Rattus norvegicus Ces1d Carboxylesterase 1D

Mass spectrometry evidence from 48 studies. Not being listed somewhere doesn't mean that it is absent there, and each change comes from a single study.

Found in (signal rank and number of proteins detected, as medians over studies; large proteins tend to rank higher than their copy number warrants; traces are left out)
testis; rank 74 of 3000 (4 studies, 42 to 110)
lung; rank 97 of 5100 (3 studies, 14 to 99)
primary hepatocytes; rank 80 of 2200 (1 study)
liver; rank 120 of 3000 (14 studies, middle half 80 to 190)
saliva; rank 52 of 360 (1 study)
bronchoalveolar lavage fluid; rank 89 of 470 (1 study)
prostate; rank 270 of 3900 (1 study)
left atrium; rank 550 of 5600 (1 study)
right atrium; rank 560 of 5700 (1 study)
right ventricle; rank 540 of 3200 (2 studies, 400 to 680)
neurointermediate lobe of pituitary; rank 920 of 7400 (2 studies, 710 to 1100)
left ventricle; rank 880 of 5400 (1 study)
skeletal muscle; rank 600 of 2600 (2 studies, 370 to 840)
heart; rank 780 of 4000 (11 studies, middle half 660 to 960)
cochlea; rank 610 of 2000 (1 study)
heart left ventricle; rank 810 of 3300 (3 studies, 340 to 1500)
kidney; rank 1000 of 5100 (5 studies, 450 to 3200)
cardiomyocyte-neuron co-culture; rank 760 of 2500 (1 study)
spermatocytes; rank 1100 of 4300 (1 study)
kidney tubules; rank 1200 of 5900 (1 study)
PC12 cells; rank 1200 of 3900 (1 study)
submandibular gland; rank 1500 of 4700 (1 study)
glomerulus; rank 2100 of 6200 (1 study)
spermatids; rank 1900 of 4200 (1 study)
thymus; rank 2400 of 3800 (1 study)

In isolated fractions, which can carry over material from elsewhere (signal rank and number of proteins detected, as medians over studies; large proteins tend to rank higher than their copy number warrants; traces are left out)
liver, microsomes; rank 13 of 5400 (1 study)
precision-cut lung slices, culture medium; rank 48 of 220 (1 study)
primary hepatocytes, culture medium; rank 160 of 720 (1 study)

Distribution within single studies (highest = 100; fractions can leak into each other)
liver 100, testis 53, lung 37, brain 14, down to kidney 1
testis 100, lung 99, skeletal muscle 35, kidney 2
microvascular fragment spheroids 100, angiotumoroids 10

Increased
angiotumoroids of primary rat breast tumor cells co-cultured with adipose-derived microvascular fragments in low-attachment culture vs spheroids of primary rat breast tumor cells grown in low-attachment culture; angiotumoroid (tumor cells plus microvascular fragments) vs tumor cell spheroid: quantified only in Angiotumoroid (n=4)
liver of adult male Sprague-Dawley rats fed a standard diet; low-dose disulfiram vs control diet: 1.6x (n=8)

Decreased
angiotumoroids of primary rat breast tumor cells co-cultured with adipose-derived microvascular fragments in low-attachment culture vs spheroids of rat adipose-derived microvascular fragments grown in low-attachment culture; angiotumoroid (tumor cells plus microvascular fragments) vs microvascular fragment spheroid: 9.2x (n=4)
colonic epithelial cells isolated from male Wistar Munich rats; bile acid diet (1% w/w, 10 days) vs control diet: 2.3x (n=5)
liver of male Sprague-Dawley rats; pork protein diet vs casein diet: 1.7x (n=10)
liver of adult female Wistar rats; pregnancy (day 18 of gestation) vs non-pregnant: 1.6x (n=7)
liver of rats; ZSF1 obese HFpEF vs WKY control: 2x (n=5)

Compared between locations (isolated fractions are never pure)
Rattus norvegicus; brain vs liver: quantified only in liver (n=3)
Rattus norvegicus; kidney vs lung: 42x lower (n=8, technical repeats)
Rattus norvegicus; kidney vs liver: 6x lower (n=3)
Rattus norvegicus; tubules vs glomeruli, after ex vivo perifusion: 2.5x higher (n=3)
heart tissue of rats; left atrium vs left ventricle: 1.6x higher (n=3)
Rattus norvegicus; liver vs brain: 6.9x higher (n=8, technical repeats)
Rattus norvegicus; lung vs kidney: 39x higher (n=4)
Rattus norvegicus; leg muscle vs kidney: 16x higher (n=4)
Rattus norvegicus; testis vs liver, both fresh frozen: 2.1x higher (n=4)
Rattus norvegicus; testis vs kidney: 44x higher (n=4)